**Toxoplasma gondii TGGT1_319530 splicing factor SF2**

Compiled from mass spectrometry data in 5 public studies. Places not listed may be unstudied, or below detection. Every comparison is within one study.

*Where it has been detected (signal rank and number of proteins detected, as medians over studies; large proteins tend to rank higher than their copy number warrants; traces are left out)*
- tachyzoites [no. 760 of 4400 (3 studies, 600 to 1000)]
- cultured cells [no. 880 of 2600 (1 study)]

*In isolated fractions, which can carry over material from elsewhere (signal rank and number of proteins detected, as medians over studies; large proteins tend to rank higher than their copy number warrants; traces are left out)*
- tachyzoites, secreted proteins [no. 97 of 610 (1 study)]

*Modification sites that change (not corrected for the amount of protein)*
- T395 phosphorylation (TGGT1_319530): RON13 knock-down vs parental ΔKu80 strain — extracellular RH ΔKu80 Toxoplasma gondii tachyzoites harvested from human foreskin fibroblast cultures — 9.5x lower (n=4)